**Library-matched compounds in dissolved organic matter from near-bottom seawater of a Maine kelp forest**

Seawater was collected just above the seafloor in a Maine kelp forest. Dissolved organic matter was concentrated from it by solid-phase extraction on a PPL resin, which retains moderately polar to nonpolar molecules better than very polar ones such as sugars and many amino acids. Extracts were analysed by liquid chromatography with tandem mass spectrometry, and compounds were named by matching fragment spectra to public libraries.

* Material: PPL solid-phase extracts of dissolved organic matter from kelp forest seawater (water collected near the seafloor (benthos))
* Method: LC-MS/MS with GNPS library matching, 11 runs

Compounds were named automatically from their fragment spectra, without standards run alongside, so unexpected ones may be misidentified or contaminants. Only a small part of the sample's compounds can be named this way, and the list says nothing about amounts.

Name,Runs found in
Dihydroactinidiolide,11/11
Domoic acid,10/11
Lumichrome,10/11
Phenylalanine,5/11
N6-Succinyladenosine,3/11

Several of the matches are breakdown products. Dihydroactinidiolide forms when carotenoids degrade, and lumichrome when riboflavin is broken down by light, which fits material released by algae and altered in sunlit water. Domoic acid is a neurotoxin made chiefly by Pseudo-nitzschia diatoms, and if the match is correct its detection in seawater suggests these phytoplankton were present.